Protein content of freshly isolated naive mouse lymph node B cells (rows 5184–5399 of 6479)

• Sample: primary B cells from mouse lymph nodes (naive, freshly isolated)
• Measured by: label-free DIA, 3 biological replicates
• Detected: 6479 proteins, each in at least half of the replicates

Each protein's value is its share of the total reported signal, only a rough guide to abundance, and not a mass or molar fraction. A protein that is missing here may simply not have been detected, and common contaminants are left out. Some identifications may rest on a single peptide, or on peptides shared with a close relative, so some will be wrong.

5184. D3Transcriptional adaptor 2B (Tada2b) [D3YW26] — 3.3 ppm
5185. Arrestin domain-containing protein 1 (Arrdc1) [Q99KN1] — 3.3 ppm
5186. Transmembrane emp24 domain-containing protein 4 (Tmed4) [Q8R1V4] — 3.3 ppm
5187. DET1- and DDB1-associated protein 1 (Dda1) [Q9D9Z5] — 3.3 ppm
5188. Ras GTPase-activating protein 4 (Rasa4) [Q6PFQ7] — 3.3 ppm
5189. Intraflagellar transport protein 22 homolog (Ift22) [Q9DAI2] — 3.3 ppm
5190. Submaxillary gland androgen-regulated protein 3A (Smr3a) [Q61900] — 3.3 ppm
5191. Microsomal glutathione S-transferase 1 (Mgst1) [Q91VS7] — 3.3 ppm
5192. Arginine-glutamic acid dipeptide repeats protein (Rere) [Q80TZ9] — 3.3 ppm
5193. Diphthine methyl ester synthase (Dph5) [Q9CWQ0] — 3.3 ppm
5194. Proteasome assembly chaperone 4 (Psmg4) [P0C7N9] — 3.3 ppm
5195. Putative peptidyl-tRNA hydrolase PTRHD1 (Ptrhd1) [D3Z4S3] — 3.3 ppm
5196. Interferon-related developmental regulator 2 (Ifrd2) [Q9D8U0] — 3.3 ppm
5197. Zinc finger MYM-type protein 3 (Zmym3) [Q9JLM4] — 3.3 ppm
5198. Dehydrogenase/reductase SDR family member 11 (Dhrs11) [Q3U0B3] — 3.3 ppm
5199. Transcription elongation factor A N-terminal and central domain-containing protein 2 (Tceanc2) [Q8R2M0] — 3.3 ppm
5200. Ubiquitin-conjugating enzyme E2 R2 (Ube2r2) [Q6ZWZ2] — 3.3 ppm
5201. E3 ubiquitin-protein ligase HACE1 (Hace1) [Q3U0D9] — 3.3 ppm
5202. DNA-binding protein SMUBP-2 (Ighmbp2) [P40694] — 3.3 ppm
5203. Centrosomal protein of 78 kDa (Cep78) [Q6IRU7] — 3.2 ppm
5204. Regulator of G-protein signaling 10 (Rgs10) [Q9CQE5] — 3.2 ppm
5205. Large ribosomal subunit protein bL32m (Mrpl32) [Q9DCI9] — 3.2 ppm
5206. SLP adapter and CSK-interacting membrane protein (Scimp) [Q3UU41] — 3.2 ppm
5207. ATP synthase mitochondrial F1 complex assembly factor 2 (Atpaf2) [Q91YY4] — 3.2 ppm
5208. Cyclic AMP-dependent transcription factor ATF-2 (Atf2) [P16951] — 3.2 ppm
5209. Sacsin (Sacs) [Q9JLC8] — 3.2 ppm
5210. Gamma-tubulin complex component 5 (Tubgcp5) [Q8BKN5] — 3.2 ppm
5211. EEF1A lysine methyltransferase 1 (Eef1akmt1) [Q9CY45] — 3.2 ppm
5212. Eukaryotic translation initiation factor 2-alpha kinase 3 (Eif2ak3) [Q9Z2B5] — 3.2 ppm
5213. m7GpppN-mRNA hydrolase (Dcp2) [Q9CYC6] — 3.2 ppm
5214. Zinc finger CCHC domain-containing protein 10 (Zcchc10) [Q9CX48] — 3.2 ppm
5215. Quinone oxidoreductase (Cryz) [P47199] — 3.2 ppm
5216. ATPase family gene 2 protein homolog B (Afg2b) [A0A7N9VSG0] — 3.2 ppm
5217. Ankyrin repeat and MYND domain-containing protein 2 (Ankmy2) [Q3TPE9] — 3.2 ppm
5218. SAGA-associated factor 29 (Sgf29) [Q9DA08] — 3.2 ppm
5219. Solute carrier family 25 member 45 (Slc25a45) [Q8CFJ7] — 3.2 ppm
5220. DNA-directed RNA polymerases I, II, and III subunit RPABC5 (Polr2l) [P62876] — 3.2 ppm
5221. Serine/threonine-protein phosphatase 6 regulatory subunit 2 (Ppp6r2) [Q8R3Q2] — 3.2 ppm
5222. Protein HTATIP2 (Htatip2) [Q9Z2G9] — 3.2 ppm
5223. Adenosine 3'-phospho 5'-phosphosulfate transporter 1 (Slc35b2) [Q91ZN5] — 3.2 ppm
5224. TRIO and F-actin-binding protein (Triobp) [Q99KW3] — 3.2 ppm
5225. Sigma non-opioid intracellular receptor 1 (Sigmar1) [O55242] — 3.2 ppm
5226. cAMP-dependent protein kinase catalytic subunit PRKX (Prkx) [Q922R0] — 3.2 ppm
5227. Suppressor of tumorigenicity 14 protein homolog (St14) [P56677] — 3.2 ppm
5228. STARD3 N-terminal-like protein (Stard3nl) [Q9DCI3] — 3.2 ppm
5229. Charged multivesicular body protein 7 (Chmp7) [Q8R1T1] — 3.2 ppm
5230. Multidrug resistance-associated protein 1 (Abcc1) [O35379] — 3.2 ppm
5231. Tetratricopeptide repeat protein 9C (Ttc9c) [Q810A3] — 3.2 ppm
5232. MICOS complex subunit Mic25 (Chchd6) [Q91VN4] — 3.2 ppm
5233. Protein FAM151B (Fam151b) [D3YUE4] — 3.2 ppm
5234. Zinc finger protein 106 (Znf106) [O88466] — 3.2 ppm
5235. Secretion-regulating guanine nucleotide exchange factor (Sergef) [Q80YD6] — 3.2 ppm
5236. HIRA-interacting protein 3 (Hirip3) [Q8BLH7] — 3.2 ppm
5237. Poly(rC)-binding protein 3 (Pcbp3) [P57722] — 3.2 ppm
5238. GPN-loop GTPase 3 (Gpn3) [Q9D3W4] — 3.2 ppm
5239. Putative P2Y purinoceptor 10 (P2ry10) [Q8BFU7] — 3.1 ppm
5240. tRNA pseudouridine(38/39) synthase (Pus3) [Q9JI38] — 3.1 ppm
5241. NOP protein chaperone 1 (Nopchap1) [Q9CX66] — 3.1 ppm
5242. Patatin-like phospholipase domain-containing protein 2 (Pnpla2) [Q8BJ56] — 3.1 ppm
5243. Collagen alpha-1(I) chain (Col1a1) [P11087] — 3.1 ppm
5244. Histone-lysine N-methyltransferase, H3 lysine-36 specific (Nsd1) [O88491] — 3.1 ppm
5245. G-rich sequence factor 1 (Grsf1) [Q8C5Q4] — 3.1 ppm
5246. Pituitary tumor-transforming gene 1 protein-interacting protein (Pttg1ip) [Q8R143] — 3.1 ppm
5247. RPA-interacting protein (Rpain) [Q9CWY9] — 3.1 ppm
5248. Fibrinogen gamma chain (Fgg) [Q8VCM7] — 3.1 ppm
5249. CREB-regulated transcription coactivator 1 (Crtc1) [Q68ED7] — 3.1 ppm
5250. Derlin-2 (Derl2) [Q8BNI4] — 3.1 ppm
5251. Probable ribosome biogenesis protein RLP24 (Rsl24d1) [Q99L28] — 3.1 ppm
5252. Periphilin-1 (Pphln1) [Q8K2H1] — 3.1 ppm
5253. Nuclear receptor coactivator 7 (Ncoa7) [Q6DFV7] — 3.1 ppm
5254. Type II inositol 3,4-bisphosphate 4-phosphatase (Inpp4b) [Q6P1Y8] — 3.1 ppm
5255. Transcription initiation factor IIA subunit 1 (Gtf2a1) [Q99PM3] — 3.1 ppm
5256. Serum response factor (Srf) [Q9JM73] — 3.1 ppm
5257. Diphthine--ammonia ligase (Dph6) [Q9CQ28] — 3.1 ppm
5258. Mitogen-activated protein kinase 7 (Mapk7) [Q9WVS8] — 3.1 ppm
5259. COMM domain-containing protein 6 (Commd6) [Q3V4B5] — 3.1 ppm
5260. Tetraspanin-14 (Tspan14) [Q8QZY6] — 3.1 ppm
5261. Abscission/NoCut checkpoint regulator (Zfyve19) [Q9DAZ9] — 3.1 ppm
5262. BCL2/adenovirus E1B 19 kDa protein-interacting protein 2 (Bnip2) [O54940] — 3.1 ppm
5263. TBC1 domain family member 20 (Tbc1d20) [Q9D9I4] — 3.1 ppm
5264. DNA repair protein complementing XP-A cells homolog (Xpa) [Q64267] — 3.1 ppm
5265. Ubiquitin-like protein 7 (Ubl7) [Q91W67] — 3.1 ppm
5266. Large ribosomal subunit protein bL33m (Mrpl33) [Q9CQP0] — 3.1 ppm
5267. Diacylglycerol lipase-beta (Daglb) [Q91WC9] — 3.1 ppm
5268. Patatin-like phospholipase domain-containing protein 6 (Pnpla6) [Q3TRM4] — 3.1 ppm
5269. Phagosome assembly factor 1 (Phaf1) [Q922R1] — 3.1 ppm
5270. Zinc finger protein 24 (Znf24) [Q91VN1] — 3.1 ppm
5271. Phosphatidylserine decarboxylase proenzyme, mitochondrial (Pisd) [Q8BSF4] — 3 ppm
5272. ER membrane protein complex subunit 6 (Emc6) [Q9CQW0] — 3 ppm
5273. Dephospho-CoA kinase domain-containing protein (Dcakd) [Q8BHC4] — 3 ppm
5274. Ubinuclein-1 (Ubn1) [Q4G0F8] — 3 ppm
5275. ADP-ribosylation factor-like protein 6-interacting protein 6 (Arl6ip6) [Q8BH07] — 3 ppm
5276. GPI ethanolamine phosphate transferase 3, catalytic subunit (Pigo) [Q9JJI6] — 3 ppm
5277. Polyisoprenoid diphosphate/phosphate phosphohydrolase PLPP6 (Plpp6) [Q9D4F2] — 3 ppm
5278. Solute carrier family 25 member 32 (Slc25a32) [Q8BMG8] — 3 ppm
5279. Methylmalonic aciduria type A homolog, mitochondrial (Mmaa) [Q8C7H1] — 3 ppm
5280. AP-5 complex subunit mu-1 (Ap5m1) [Q8BJ63] — 3 ppm
5281. Mitochondrial transcription rescue factor 1 (Mtres1) [Q9CQF4] — 3 ppm
5282. Pseudouridylate synthase TRUB1 (Trub1) [Q8C0D0] — 3 ppm
5283. Ubiquitin-conjugating enzyme E2 A (Ube2a) [Q9Z255] — 3 ppm
5284. PHD finger protein 12 (Phf12) [Q5SPL2] — 3 ppm
5285. HAUS augmin-like complex subunit 8 (Haus8) [Q99L00] — 3 ppm
5286. TELO2-interacting protein 1 homolog (Tti1) [Q91V83] — 3 ppm
5287. Hsp90 co-chaperone Cdc37-like 1 (Cdc37l1) [Q9CZP7] — 3 ppm
5288. Reticulophagy regulator 1 (Retreg1) [Q8VE91] — 3 ppm
5289. Ubiquitin carboxyl-terminal hydrolase 12 (Usp12) [Q9D9M2] — 3 ppm
5290. Zinc finger protein RFP (Trim27) [Q62158] — 3 ppm
5291. Secretory carrier-associated membrane protein 4 (Scamp4) [Q9JKV5] — 3 ppm
5292. Serine/threonine-protein kinase DCLK2 (Dclk2) [Q6PGN3] — 3 ppm
5293. Nuclear factor 1 C-type (Nfic) [P70255] — 3 ppm
5294. Pleckstrin homology domain-containing family A member 1 (Plekha1) [Q8BUL6] — 3 ppm
5295. Alpha-aminoadipic semialdehyde dehydrogenase (Aldh7a1) [Q9DBF1] — 3 ppm
5296. Probable inactive tRNA-specific adenosine deaminase-like protein 3 (Adat3) [Q6PAT0] — 3 ppm
5297. Golgi reassembly-stacking protein 1 (Gorasp1) [Q91X51] — 3 ppm
5298. Small ribosomal subunit protein uS10m (Mrps10) [Q80ZK0] — 3 ppm
5299. Reticulophagy regulator 2 (Retreg2) [Q6NS82] — 3 ppm
5300. Ig heavy chain V-III region HPC76 (P01804) — 3 ppm
5301. NF-kappa-B-repressing factor (Nkrf) [Q8BY02] — 2.9 ppm
5302. Poly(A) polymerase gamma (Papolg) [Q6PCL9] — 2.9 ppm
5303. Survival motor neuron protein (Smn1) [P97801] — 2.9 ppm
5304. Mediator of RNA polymerase II transcription subunit 30 (Med30) [Q9CQI9] — 2.9 ppm
5305. Receptor-binding cancer antigen expressed on SiSo cells (Ebag9) [Q9D0V7] — 2.9 ppm
5306. Microtubule nucleation factor SSNA1 (Ssna1) [Q9JJ94] — 2.9 ppm
5307. CLK4-associating serine/arginine rich protein (Clasrp) [Q8CFC7] — 2.9 ppm
5308. Ubiquitin-conjugating enzyme E2 E1 (Ube2e1) [P52482] — 2.9 ppm
5309. S-adenosyl-L-methionine-dependent tRNA 4-demethylwyosine synthase TYW1 (Tyw1) [Q8BJM7] — 2.9 ppm
5310. Enhancer of polycomb homolog 2 (Epc2) [Q8C0I4] — 2.9 ppm
5311. Mitochondrial ribosome-associated GTPase 1 (Mtg1) [Q8R2R6] — 2.9 ppm
5312. Quinone oxidoreductase-like protein 2 (Cryzl2) [Q3UNZ8] — 2.9 ppm
5313. Collagen alpha-1(III) chain (Col3a1) [P08121] — 2.9 ppm
5314. StAR-related lipid transfer protein 7, mitochondrial (Stard7) [Q8R1R3] — 2.9 ppm
5315. Calcium-independent phospholipase A2-gamma (Pnpla8) [Q8K1N1] — 2.9 ppm
5316. 2-oxoglutarate and iron-dependent oxygenase domain-containing protein 3 (Ogfod3) [Q9D136] — 2.9 ppm
5317. Deoxyribonuclease-2-alpha (Dnase2) [P56542] — 2.9 ppm
5318. Ubiquinone biosynthesis protein COQ4 homolog, mitochondrial (Coq4) [Q8BGB8] — 2.9 ppm
5319. Cysteine sulfinic acid decarboxylase (Csad) [Q9DBE0] — 2.9 ppm
5320. Protein lin-9 homolog (Lin9) [Q8C735] — 2.9 ppm
5321. Migration and invasion enhancer 1 (Mien1) [Q9CQ86] — 2.9 ppm
5322. Prenylcysteine oxidase 1-like (Pcyox1l) [Q8C7K6] — 2.9 ppm
5323. FMR1-interacting protein NUFIP2 (Nufip2) [Q5F2E7] — 2.9 ppm
5324. NADH-ubiquinone oxidoreductase chain 2 (mt-Nd2) [P03893] — 2.9 ppm
5325. Testis-expressed protein 264 homolog (Tex264) [E9Q137] — 2.8 ppm
5326. Small ribosomal subunit protein uS14m (Mrps14) [Q9CR88] — 2.8 ppm
5327. B-cell lymphoma 6 protein homolog (Bcl6) [P41183] — 2.8 ppm
5328. ETS-related transcription factor Elf-4 (Elf4) [Q9Z2U4] — 2.8 ppm
5329. Integrin alpha-V (Itgav) [P43406] — 2.8 ppm
5330. Glycylpeptide N-tetradecanoyltransferase 2 (Nmt2) [O70311] — 2.8 ppm
5331. Protein kish-A (Tmem167a) [Q9CR64] — 2.8 ppm
5332. Transport and Golgi organization 2 homolog (Tango2) [P54797] — 2.8 ppm
5333. Ig kappa chain V-VI region NQ2-17.4.1 (P04940) — 2.8 ppm
5334. Leucine-rich repeat flightless-interacting protein 2 (Lrrfip2) [Q91WK0] — 2.8 ppm
5335. AT-rich interactive domain-containing protein 3B (Arid3b) [Q9Z1N7] — 2.8 ppm
5336. Serine/threonine-protein kinase 25 (Stk25) [Q9Z2W1] — 2.8 ppm
5337. E3 SUMO-protein ligase ZNF451 (Znf451) [Q8C0P7] — 2.8 ppm
5338. Intermembrane lipid transfer protein VPS13B (Vps13b) [Q80TY5] — 2.8 ppm
5339. FAST kinase domain-containing protein 5, mitochondrial (Fastkd5) [Q7TMV3] — 2.8 ppm
5340. Zinc finger SWIM domain-containing protein 8 (Zswim8) [Q3UHH1] — 2.8 ppm
5341. RNA polymerase II elongation factor ELL (Ell) [O08856] — 2.8 ppm
5342. Ligand-dependent nuclear receptor-interacting factor 1 (Lrif1) [Q8CDD9] — 2.8 ppm
5343. Zinc finger protein 574 (Znf574) [Q8BY46] — 2.8 ppm
5344. Transmembrane protein 177 (Tmem177) [Q8BPE4] — 2.8 ppm
5345. Immunoglobulin kappa variable 5-48 (Igkv5-48) [P01642] — 2.8 ppm
5346. Myosin light chain 6B (Myl6b) [Q8CI43] — 2.8 ppm
5347. Transmembrane channel-like protein 8 (Tmc8) [Q7TN58] — 2.8 ppm
5348. N-acetyllactosaminide beta-1,3-N-acetylglucosaminyltransferase 2 (B3GNT2) [Q9Z222] — 2.7 ppm
5349. 6-phosphofructo-2-kinase/fructose-2,6-bisphosphatase 2 (Pfkfb2) [P70265] — 2.7 ppm
5350. GDP-fucose transporter 1 (Slc35c1) [Q8BLX4] — 2.7 ppm
5351. Frataxin, mitochondrial (Fxn) [O35943] — 2.7 ppm
5352. tRNA wybutosine-synthesizing protein 5 (Tyw5) [A2RSX7] — 2.7 ppm
5353. Inositol monophosphatase 2 (Impa2) [Q91UZ5] — 2.7 ppm
5354. 5-taurinomethyluridine-[tRNA] synthase subunit MTO1, mitochondrial (Mto1) [Q923Z3] — 2.7 ppm
5355. Sodium-coupled neutral amino acid symporter 1 (Slc38a1) [Q8K2P7] — 2.7 ppm
5356. E9Q8Nuclear transcription factor, X-box binding-like 1 (Nfxl1) [E9Q8I7] — 2.7 ppm
5357. MICAL-like protein 1 (Micall1) [Q8BGT6] — 2.7 ppm
5358. Ribonuclease K6 (Rnase6) [Q9D244] — 2.7 ppm
5359. KICSTOR complex protein SZT2 (Szt2) [A2A9C3] — 2.7 ppm
5360. Homeobox protein PKNOX1 (Pknox1) [O70477] — 2.7 ppm
5361. Fibronectin type-III domain-containing protein 3A (Fndc3a) [Q8BX90] — 2.7 ppm
5362. Zinc finger CCCH domain-containing protein 10 (Zc3h10) [Q8R205] — 2.7 ppm
5363. Galactosylgalactosylxylosylprotein 3-beta-glucuronosyltransferase 3 (B3gat3) [P58158] — 2.7 ppm
5364. Q3V1Hdc homolog, cell cycle regulator (Heca) [Q3V1N5] — 2.7 ppm
5365. Forkhead box protein O3 (Foxo3) [Q9WVH4] — 2.7 ppm
5366. Cdc42-interacting protein 4 (Trip10) [Q8CJ53] — 2.7 ppm
5367. Nuclear envelope integral membrane protein 2 (Nemp2) [Q8CB65] — 2.7 ppm
5368. Snurportin-1 (Snupn) [Q80W37] — 2.7 ppm
5369. Plasma protease C1 inhibitor (Serping1) [P97290] — 2.7 ppm
5370. Cyclin-dependent kinase 4 (Cdk4) [P30285] — 2.7 ppm
5371. Fructose-2,6-bisphosphatase TIGAR (Tigar) [Q8BZA9] — 2.7 ppm
5372. Dymeclin (Dym) [Q8CHY3] — 2.7 ppm
5373. Beta-mannosidase (Manba) [Q8K2I4] — 2.7 ppm
5374. Protein Hikeshi (Hikeshi) [Q9DD02] — 2.7 ppm
5375. Rho GTPase-activating protein 24 (Arhgap24) [Q8C4V1] — 2.7 ppm
5376. Molybdenum cofactor biosynthesis protein 1 (Mocs1) [Q5RKZ7] — 2.6 ppm
5377. C1GALT1-specific chaperone 1 (C1galt1c1) [Q9JMG2] — 2.6 ppm
5378. rRNA N(6)-adenosine-methyltransferase ZCCHC4 (Zcchc4) [Q8BKW4] — 2.6 ppm
5379. Ashwin (Q922M7) — 2.6 ppm
5380. A0A0G2Transmembrane protein 243, mitochondrial (Tmem243) [A0A0G2JEH3] — 2.6 ppm
5381. Guanine nucleotide exchange protein SMCR8 (Smcr8) [Q3UMB5] — 2.6 ppm
5382. NAD-dependent protein deacylase sirtuin-5, mitochondrial (Sirt5) [Q8K2C6] — 2.6 ppm
5383. GPI alpha-1,2-mannosyltransferase 3 (Pigb) [Q9JJQ0] — 2.6 ppm
5384. E3 ubiquitin-protein ligase ZFP91 (Zfp91) [Q62511] — 2.6 ppm
5385. Proton-coupled zinc antiporter SLC30A5 (Slc30a5) [Q8R4H9] — 2.6 ppm
5386. NADH dehydrogenase [ubiquinone] 1 beta subcomplex subunit 1 (Ndufb1) [P0DN34] — 2.6 ppm
5387. Dual specificity phosphatase 28 (Dusp28) [Q8BTR5] — 2.6 ppm
5388. Signal peptide peptidase-like 2A (Sppl2a) [Q9JJF9] — 2.6 ppm
5389. F-box and leucine-rich protein 22 (Fbxl22) [Q8C7B6] — 2.6 ppm
5390. ADP-ribosylation factor-like protein 2-binding protein (Arl2bp) [Q9D385] — 2.6 ppm
5391. UPF0489 protein C5orf22 homolog (Q8BGC1) — 2.6 ppm
5392. Kelch-like protein 6 (Klhl6) [Q6V595] — 2.6 ppm
5393. Thy-1 membrane glycoprotein (Thy1) [P01831] — 2.6 ppm
5394. Transmembrane protein 9B (Tmem9b) [Q9JJR8] — 2.6 ppm
5395. Glycerophosphocholine phosphodiesterase GPCPD1 (Gpcpd1) [Q8C0L9] — 2.6 ppm
5396. Ubiquitin-protein ligase E3B (Ube3b) [Q9ES34] — 2.6 ppm
5397. Q571MKIAA0478 protein (Zbtb40) [Q6PCS8] — 2.6 ppm
5398. Serine/threonine-protein kinase LMTK2 (Lmtk2) [Q3TYD6] — 2.6 ppm
5399. Transmembrane and ubiquitin-like domain-containing protein 1 (Tmub1) [Q9JMG3] — 2.6 ppm